## Escherichia coli Ribosomal large subunit pseudouridine synthase D (rluD)

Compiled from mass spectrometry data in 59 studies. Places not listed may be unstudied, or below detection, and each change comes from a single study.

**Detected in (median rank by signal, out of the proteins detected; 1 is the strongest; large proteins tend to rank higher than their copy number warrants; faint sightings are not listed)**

- cultured cells (Escherichia coli with Escherichia virus T7)	#430 of 2700 (1 study)
- cultured cells (Escherichia coli with Eggerthella lenta)	#350 of 1300 (1 study)
- cultured cells (Escherichia coli with Escherichia phage hildybeyeler)	#600 of 2400 (1 study)
- cultured cells	#690 of 1900 (51 studies, middle half 560 to 910)
- biofilm	#930 of 2100 (2 studies, 850 to 1000)

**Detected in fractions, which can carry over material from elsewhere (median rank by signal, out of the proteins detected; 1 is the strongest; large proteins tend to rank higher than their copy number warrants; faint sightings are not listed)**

- cultured cells, 20S particles	#190 of 1100 (1 study)
- cultured cells, soluble high molecular weight fraction	#330 of 1800 (1 study)
- cultured cells, OOPS interphase	#260 of 1100 (1 study)

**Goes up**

- Escherichia coli W3110 Δrha cells carrying a rhamnose-inducible expression vector, grown in LB | periplasmic hGH production (DsbA signal peptide) vs empty vector | quantified only in DsbA-hGH (n=3)
- Escherichia coli W3110 Δrha cells carrying a rhamnose-inducible expression vector, grown in LB | periplasmic hGH production (Hbp signal peptide) vs empty vector | quantified only in Hbp-hGH (n=3)
- Escherichia coli W3110 Δrha cells carrying a rhamnose-inducible expression vector, grown in LB | periplasmic hGH production (PhoA signal peptide) vs empty vector | quantified only in PhoA-hGH (n=3)
- Escherichia coli ATCC 25922 grown to early stationary phase in Mueller-Hinton broth | nitroxoline-resistant mutant M10 vs wild type | 1.5× (n=4)

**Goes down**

- Escherichia coli K-12 cells growing in LB | 90 min outgrowth vs stationary phase (0 min) | 6.5× (n=2)
- OOPS interphase (protein-RNA adducts) from UV-cross-linked Escherichia coli K-12 DH5α cells grown in M9LB medium | exponential phase vs lag phase | 1.4× (n=3)
- Escherichia coli K-12 MG1655 cells grown in Gutnick minimal medium and nitrogen-starved for 24 h | hfq deletion vs wild type | 1.4× (n=3)
- engineered formatotrophic Escherichia coli K4 strains carrying the mevalonate pathway plasmid | evolved K4Me2 vs K4e parental strain, during mevalonate production | 2.5× (n=4)

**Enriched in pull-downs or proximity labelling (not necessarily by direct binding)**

- photoaffinity probe streptavidin pull-downs from Escherichia coli K-12 lysate | phosphohistidine analog probe pull-down vs methyl control probe pull-down | quantified only in pHis analog probe (n=3)